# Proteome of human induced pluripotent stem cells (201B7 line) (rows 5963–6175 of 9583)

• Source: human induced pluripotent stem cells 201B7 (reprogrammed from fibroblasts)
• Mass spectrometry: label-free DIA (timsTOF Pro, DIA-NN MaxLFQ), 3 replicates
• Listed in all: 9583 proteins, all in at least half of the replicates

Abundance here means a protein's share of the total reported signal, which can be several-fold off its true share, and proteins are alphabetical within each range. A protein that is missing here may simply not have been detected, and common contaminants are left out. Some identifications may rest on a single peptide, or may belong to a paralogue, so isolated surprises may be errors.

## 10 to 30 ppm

| symbol | accession | protein |
| --- | --- | --- |
| ABLIM1 | O14639 | Actin-binding LIM protein 1 |
| ACAD8 | Q9UKU7 | Isobutyryl-CoA dehydrogenase, mitochondrial |
| ACBD5 | Q5T8D3 | Acyl-CoA-binding domain-containing protein 5 |
| ACOX3 | O15254 | Peroxisomal acyl-coenzyme A oxidase 3 |
| ACSF2 | Q96CM8 | Medium-chain acyl-CoA ligase ACSF2, mitochondrial |
| ACVR2B | Q13705 | Activin receptor type-2B |
| AJUBA | Q96IF1 | LIM domain-containing protein ajuba |
| ALDH5A1 | P51649 | Succinate-semialdehyde dehydrogenase, mitochondrial |
| ALKBH1 | Q13686 | Nucleic acid dioxygenase ALKBH1 |
| ANAPC10 | Q9UM13 | Anaphase-promoting complex subunit 10 |
| ANK2 | Q01484 | Ankyrin-2 |
| ANKRD27 | Q96NW4 | Ankyrin repeat domain-containing protein 27 |
| APAF1 | O14727 | Apoptotic protease-activating factor 1 |
| ARHGEF10L | Q9HCE6 | Rho guanine nucleotide exchange factor 10-like protein |
| ATAD2B | Q9ULI0 | ATPase family AAA domain-containing protein 2B |
| ATG9A | Q7Z3C6 | Autophagy-related protein 9A |
| ATPSCKMT | Q6P4H8 | ATP synthase subunit C lysine N-methyltransferase |
| AXL | P30530 | Tyrosine-protein kinase receptor UFO |
| BBX | Q8WY36 | HMG box transcription factor BBX |
| BCAP29 | Q9UHQ4 | B-cell receptor-associated protein 29 |
| BCL2L12 | Q9HB09 | Bcl-2-like protein 12 |
| BCLAF3 | A2AJT9 | BCLAF1 and THRAP3 family member 3 |
| BIRC2 | Q13490 | Baculoviral IAP repeat-containing protein 2 |
| BLOC1S5 | Q8TDH9 | Biogenesis of lysosome-related organelles complex 1 subunit 5 |
| BLTP3B | A0JNW5 | Bridge-like lipid transfer protein family member 3B |
| BRCA1 | P38398 | Breast cancer type 1 susceptibility protein |
| C17orf75 | Q9HAS0 | Protein Njmu-R1 |
| C3orf38 | Q5JPI3 | Uncharacterized protein C3orf38 |
| CABIN1 | Q9Y6J0 | Calcineurin-binding protein cabin-1 |
| CCDC168 | Q8NDH2 | Leucine-rich repeat transmembrane protein CCDC168 |
| CCDC77 | Q9BR77 | Coiled-coil domain-containing protein 77 |
| CD164 | Q04900 | Sialomucin core protein 24 |
| CD55 | P08174 | Complement decay-accelerating factor |
| CEP162 | Q5TB80 | Centrosomal protein of 162 kDa |
| CFAP52 | Q8N1V2 | Cilia- and flagella-associated protein 52 |
| CHSY1 | Q86X52 | Chondroitin sulfate synthase 1 |
| CLASRP | Q8N2M8 | CLK4-associating serine/arginine rich protein |
| CLCN3 | P51790 | H(+)/Cl(-) exchange transporter 3 |
| CLCN5 | P51795 | H(+)/Cl(-) exchange transporter 5 |
| CNPY4 | Q8N129 | Protein canopy homolog 4 |
| CYBC1 | Q9BQA9 | Cytochrome b-245 chaperone 1 |
| CYRIA | Q9H0Q0 | CYFIP-related Rac1 interactor A |
| DCUN1D4 | Q92564 | DCN1-like protein 4 |
| DNAH14 | Q0VDD8 | Dynein axonemal heavy chain 14 |
| DNMT1 | P26358 | DNA (cytosine-5)-methyltransferase 1 |
| DNTTIP1 | Q9H147 | Deoxynucleotidyltransferase terminal-interacting protein 1 |
| DYNC2I1 | Q8WVS4 | Cytoplasmic dynein 2 intermediate chain 1 |
| E2F7 | Q96AV8 | Transcription factor E2F7 |
| EHD3 | Q9NZN3 | EH domain-containing protein 3 |
| ENOSF1 | Q7L5Y1 | Mitochondrial enolase superfamily member 1 |
| ENTPD6 | O75354 | Ectonucleoside triphosphate diphosphohydrolase 6 |
| EPB41L5 | Q9HCM4 | Band 4.1-like protein 5 |
| EPHX3 | Q9H6B9 | Epoxide hydrolase 3 |
| ERGIC2 | Q96RQ1 | Endoplasmic reticulum-Golgi intermediate compartment protein 2 |
| ESPL1 | Q14674 | Separin |
| ESS2 | Q96DF8 | Splicing factor ESS-2 homolog |
| FADS3 | Q9Y5Q0 | Fatty acid desaturase 3 |
| FAM117A | Q9C073 | Protein FAM117A |
| FAM118A | Q9NWS6 | Protein FAM118A |
| FAM210B | Q96KR6 | Protein FAM210B, mitochondrial |
| FAM234B | A2RU67 | Protein FAM234B |
| FBXL15 | Q9H469 | F-box/LRR-repeat protein 15 |
| FBXO21 | O94952 | F-box only protein 21 |
| FBXO3 | Q9UK99 | F-box only protein 3 |
| FBXW4 | P57775 | F-box/WD repeat-containing protein 4 |
| FBXW9 | Q5XUX1 | F-box/WD repeat-containing protein 9 |
| FCSK | Q8N0W3 | L-fucose kinase |
| FKBP14 | Q9NWM8 | Peptidyl-prolyl cis-trans isomerase FKBP14 |
| FPGT | O14772 | Fucose-1-phosphate guanylyltransferase |
| FRA10AC1 | Q70Z53 | Protein FRA10AC1 |
| GAMT | Q14353 | Guanidinoacetate N-methyltransferase |
| GPC6 | Q9Y625 | Glypican-6 |
| HDAC8 | Q9BY41 | Histone deacetylase 8 |
| HEATR5B | Q9P2D3 | HEAT repeat-containing protein 5B |
| HKDC1 | Q2TB90 | Hexokinase HKDC1 |
| HMGN2 | P05204 | Non-histone chromosomal protein HMG-17 |
| HOOK3 | Q86VS8 | Protein Hook homolog 3 |
| IFI30 | P13284 | Gamma-interferon-inducible lysosomal thiol reductase |
| IGFBPL1 | Q8WX77 | Insulin-like growth factor-binding protein-like 1 |
| IPP | Q9Y573 | Actin-binding protein IPP |
| IRF2BP2 | Q7Z5L9 | Interferon regulatory factor 2-binding protein 2 |
| IRS1 | P35568 | Insulin receptor substrate 1 |
| ITPKC | Q96DU7 | Inositol-trisphosphate 3-kinase C |
| JPH1 | Q9HDC5 | Junctophilin-1 |
| JUND | P17535 | Transcription factor JunD |
| KANK1 | Q14678 | KN motif and ankyrin repeat domain-containing protein 1 |
| KCMF1 | Q9P0J7 | E3 ubiquitin-protein ligase KCMF1 |
| KDELR1 | P24390 | ER lumen protein-retaining receptor 1 |
| KIF3B | O15066 | Kinesin-like protein KIF3B |
| KLF13 | Q9Y2Y9 | Krueppel-like factor 13 |
| LARP6 | Q9BRS8 | La-related protein 6 |
| LIAT1 | Q6ZQX7 | Protein LIAT1 |
| LINGO1 | Q96FE5 | Leucine-rich repeat and immunoglobulin-like domain-containing nogo receptor-interacting protein 1 |
| LRAT | O95237 | Lecithin retinol acyltransferase |
| LRCH3 | Q96II8 | DISP complex protein LRCH3 |
| LRIF1 | Q5T3J3 | Ligand-dependent nuclear receptor-interacting factor 1 |
| LRRC8D | Q7L1W4 | Volume-regulated anion channel subunit LRRC8D |
| LYN | P07948 | Tyrosine-protein kinase Lyn |
| MAN2C1 | Q9NTJ4 | Alpha-mannosidase 2C1 |
| MANBAL | Q9NQG1 | Protein MANBAL |
| MAOA | P21397 | Amine oxidase [flavin-containing] A |
| MAPRE3 | Q9UPY8 | Microtubule-associated protein RP/EB family member 3 |
| MARK1 | Q9P0L2 | Serine/threonine-protein kinase MARK1 |
| MCAM | P43121 | Cell surface glycoprotein MUC18 |
| MCRS1 | Q96EZ8 | Microspherule protein 1 |
| MED9 | Q9NWA0 | Mediator of RNA polymerase II transcription subunit 9 |
| MFF | Q9GZY8 | Mitochondrial fission factor |
| MICAL3 | Q7RTP6 | [F-actin]-monooxygenase MICAL3 |
| MINK1 | Q8N4C8 | Misshapen-like kinase 1 |
| MITD1 | Q8WV92 | MIT domain-containing protein 1 |
| MMP28 | Q9H239 | Matrix metalloproteinase-28 |
| MPND | Q8N594 | MPN domain-containing protein |
| MRC2 | Q9UBG0 | C-type mannose receptor 2 |
| MT1B | P07438 | Metallothionein-1B |
| MYCBP2 | O75592 | E3 ubiquitin-protein ligase MYCBP2 |
| NAXD | Q8IW45 | ATP-dependent (S)-NAD(P)H-hydrate dehydratase |
| NDUFAF6 | Q330K2 | NADH dehydrogenase (ubiquinone) complex I, assembly factor 6 |
| NDUFB11 | Q9NX14 | NADH dehydrogenase [ubiquinone] 1 beta subcomplex subunit 11, mitochondrial |
| NDUFC1 | O43677 | NADH dehydrogenase [ubiquinone] 1 subunit C1, mitochondrial |
| NEB | P20929 | Nebulin |
| NEMP1 | O14524 | Nuclear envelope integral membrane protein 1 |
| NMNAT1 | Q9HAN9 | Nicotinamide/nicotinic acid mononucleotide adenylyltransferase 1 |
| NOL12 | Q9UGY1 | Nucleolar protein 12 |
| NOTCH1 | P46531 | Neurogenic locus notch homolog protein 1 |
| NRP2 | O60462 | Neuropilin-2 |
| NUBPL | Q8TB37 | Iron-sulfur cluster transfer protein NUBPL |
| NUP214 | P35658 | Nuclear pore complex protein Nup214 |
| PABPC1L | Q4VXU2 | Polyadenylate-binding protein 1-like |
| PACS2 | Q86VP3 | Phosphofurin acidic cluster sorting protein 2 |
| PAQR8 | Q8TEZ7 | Membrane progestin receptor beta |
| PARD6G | Q9BYG4 | Partitioning defective 6 homolog gamma |
| PEX10 | O60683 | Peroxisome biogenesis factor 10 |
| PGAP1 | Q75T13 | GPI inositol-deacylase |
| PHLDB1 | Q86UU1 | Pleckstrin homology-like domain family B member 1 |
| PIP4K2B | P78356 | Phosphatidylinositol 5-phosphate 4-kinase type-2 beta |
| PKIB | Q9C010 | cAMP-dependent protein kinase inhibitor beta |
| PKIG | Q9Y2B9 | cAMP-dependent protein kinase inhibitor gamma |
| PLCB4 | Q15147 | 1-phosphatidylinositol 4,5-bisphosphate phosphodiesterase beta-4 |
| PLSCR3 | Q9NRY6 | Phospholipid scramblase 3 |
| PML | P29590 | Protein PML |
| POLR1H | Q9P1U0 | DNA-directed RNA polymerase I subunit RPA12 |
| PPP1R13L | Q8WUF5 | RelA-associated inhibitor |
| PREX1 | Q8TCU6 | Phosphatidylinositol 3,4,5-trisphosphate-dependent Rac exchanger 1 protein |
| PRRG3 | Q9BZD7 | Transmembrane gamma-carboxyglutamic acid protein 3 |
| PURA | Q00577 | Transcriptional activator protein Pur-alpha |
| PYGM | P11217 | Glycogen phosphorylase, muscle form |
| RAB24 | Q969Q5 | Ras-related protein Rab-24 |
| RALGPS2 | Q86X27 | Ras-specific guanine nucleotide-releasing factor RalGPS2 |
| RLF | Q13129 | Zinc finger protein Rlf |
| RNF13 | O43567 | E3 ubiquitin-protein ligase RNF13 |
| RNF14 | Q9UBS8 | E3 ubiquitin-protein ligase RNF14 |
| RNF4 | P78317 | E3 ubiquitin-protein ligase RNF4 |
| RPP21 | Q9H633 | Ribonuclease P protein subunit p21 |
| RSBN1 | Q5VWQ0 | Lysine-specific demethylase 9 |
| RTN4RL2 | Q86UN3 | Reticulon-4 receptor-like 2 |
| SACS | Q9NZJ4 | Sacsin |
| SDC4 | P31431 | Syndecan-4 |
| SESN3 | P58005 | Sestrin-3 |
| SH3BGR | P55822 | SH3 domain-binding glutamic acid-rich protein |
| SH3BP5L | Q7L8J4 | SH3 domain-binding protein 5-like |
| SH3GL2 | Q99962 | Endophilin-A1 |
| SHCBP1 | Q8NEM2 | SHC SH2 domain-binding protein 1 |
| SIKE1 | Q9BRV8 | Suppressor of IKBKE 1 |
| SLC25A26 | Q70HW3 | Mitochondrial S-adenosylmethionine carrier protein |
| SLC9A1 | P19634 | Sodium/hydrogen exchanger 1 |
| SMAD1 | Q15797 | Mothers against decapentaplegic homolog 1 |
| SMIM11 | P58511 | Small integral membrane protein 11 |
| SMTN | P53814 | Smoothelin |
| SNX11 | Q9Y5W9 | Sorting nexin-11 |
| SNX33 | Q8WV41 | Sorting nexin-33 |
| STK11IP | Q8N1F8 | Serine/threonine-protein kinase 11-interacting protein |
| SUPT3H | O75486 | Transcription initiation protein SPT3 homolog |
| SUPT7L | O94864 | STAGA complex 65 subunit gamma |
| TADA3 | O75528 | Transcriptional adapter 3 |
| TAF1 | P21675 | Transcription initiation factor TFIID subunit 1 |
| TAF9B | Q9HBM6 | Transcription initiation factor TFIID subunit 9B |
| TBC1D10B | Q4KMP7 | TBC1 domain family member 10B |
| TBCEL | Q5QJ74 | Tubulin-specific chaperone cofactor E-like protein |
| TERF2IP | Q9NYB0 | Telomeric repeat-binding factor 2-interacting protein 1 |
| TFE3 | P19532 | Transcription factor E3 |
| THTPA | Q9BU02 | Thiamine-triphosphatase |
| TIMM17A | Q99595 | Mitochondrial import inner membrane translocase subunit Tim17-A |
| TRAF4 | Q9BUZ4 | TNF receptor-associated factor 4 |
| TRAPPC9 | Q96Q05 | Trafficking protein particle complex subunit 9 |
| TRUB2 | O95900 | Pseudouridylate synthase TRUB2, mitochondrial |
| TSC22D1 | Q15714 | TSC22 domain family protein 1 |
| TSC22D2 | O75157 | TSC22 domain family protein 2 |
| TSPAN13 | O95857 | Tetraspanin-13 |
| TSPAN3 | O60637 | Tetraspanin-3 |
| TTC17 | Q96AE7 | Tetratricopeptide repeat protein 17 |
| TTL | Q8NG68 | Tubulin--tyrosine ligase |
| TXNRD2 | Q9NNW7 | Thioredoxin reductase 2, mitochondrial |
| UGCG | Q16739 | Ceramide glucosyltransferase |
| UIMC1 | Q96RL1 | BRCA1-A complex subunit RAP80 |
| USP16 | Q9Y5T5 | Ubiquitin carboxyl-terminal hydrolase 16 |
| USP8 | P40818 | Ubiquitin carboxyl-terminal hydrolase 8 |
| WDR45B | Q5MNZ6 | WD repeat domain phosphoinositide-interacting protein 3 |
| WDR81 | Q562E7 | WD repeat-containing protein 81 |
| ZCRB1 | Q8TBF4 | Zinc finger CCHC-type and RNA-binding motif-containing protein 1 |
| ZDHHC5 | Q9C0B5 | Palmitoyltransferase ZDHHC5 |
| ZFYVE16 | Q7Z3T8 | Zinc finger FYVE domain-containing protein 16 |
| ZFYVE26 | Q68DK2 | Zinc finger FYVE domain-containing protein 26 |
| ZNF143 | P52747 | Zinc finger protein 143 |
| ZNF358 | Q9NW07 | Zinc finger protein 358 |
| ZNF511 | Q8NB15 | Zinc finger protein 511 |
| ZNF589 | Q86UQ0 | Zinc finger protein 589 |
| ZNF621 | Q6ZSS3 | Zinc finger protein 621 |
| ZNF625 | Q96I27 | Zinc finger protein 625 |
| ZNF66 | Q6ZN08 | Zinc finger protein 66 |
| ZNF761 | Q86XN6 | Zinc finger protein 761 |
| ZNF90 | Q03938 | Zinc finger protein 90 |
| ZP4 | Q12836 | Zona pellucida sperm-binding protein 4 |
| ZZEF1 | O43149 | Zinc finger ZZ-type and EF-hand domain-containing protein 1 |